Tnfrsf22, Tumor necrosis factor receptor superfamily member 22 in Mus musculus

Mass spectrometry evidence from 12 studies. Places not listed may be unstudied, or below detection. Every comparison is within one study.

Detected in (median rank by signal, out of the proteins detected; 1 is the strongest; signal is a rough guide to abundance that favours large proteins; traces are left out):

pancreatic cancer cells  #4500 of 7100 (1 study)
BV-2 cells  #5000 of 8100 (1 study)
NIH-3T3 cells  #4600 of 6800 (1 study)

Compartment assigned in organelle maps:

plasma membrane  E14TG2a cells

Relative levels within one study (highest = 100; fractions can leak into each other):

fractions of 4T1 cells: motile vesicles 100, 2800 g pellet 22, blebbisomes 15, large extracellular vesicles 13, down to small extracellular vesicles 7

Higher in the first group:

activated vs naive, in primary B cells from mouse lymph nodes: quantified only in Activated control (n=3)
ZNG1 mutant vs wild type, both with Beng50, in cultured mouse cells with mutant ZNG1 vs cultured mouse cells with wild-type ZNG1: quantified only in ZNG1 mutant Beng50 (n=4)
CYLD-deficient vs wild-type, day 3 of reprogramming, in mouse embryonic fibroblasts and early iPSC colonies during reprogramming with Yamanaka factors: 2.4-fold (n=3)
CYLD-deficient vs wild-type, day 4 of reprogramming, in mouse embryonic fibroblasts and early iPSC colonies during reprogramming with Yamanaka factors: 3.5-fold (n=3)
day 3 vs day 0 of reprogramming, CYLD-deficient, in mouse embryonic fibroblasts and early iPSC colonies during reprogramming with Yamanaka factors: 2.2-fold (n=3)
LPS (24 h) vs untreated, in wild type cells, in immortalized adult-derived mouse microglial (IMG) cells: 1.6-fold (n=3)
450 mOsm/l medium vs 350 mOsm/l control, both at 37 °C, in quiescent primary lung fibroblasts from mice, grown to confluence in culture: 2.2-fold (n=2)

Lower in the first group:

trametinib plus nintedanib (3 days) vs untreated, in secreted proteins in concentrated culture supernatant of mouse 9091 pancreatic cancer cells: 9.2-fold (n=3)
trametinib plus nintedanib (7 days) vs untreated, in secreted proteins in concentrated culture supernatant of mouse 9091 pancreatic cancer cells: 12-fold (n=3)
Myc knockout vs control, in splenic follicular B cells from mice, sorted and activated in culture with anti-IgM and IL-4 for 24 h: 2.2-fold (n=3)
72 h of epiblast-like cell induction vs untreated, in mouse embryonic stem cells (E14TG2a) differentiated towards epiblast-like cells: 2.2-fold (n=4)
32 °C vs 37 °C, both in 350 mOsm/l medium, in quiescent primary lung fibroblasts from mice, grown to confluence in culture: 1.3-fold (n=2)

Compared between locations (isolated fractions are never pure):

MoVes vs small EVs, in extracellular vesicles from mouse 4T1 breast cancer cells: 15-fold higher (n=3)
MoVes vs large EVs, in extracellular vesicles from mouse 4T1 breast cancer cells: 6.4-fold higher (n=3)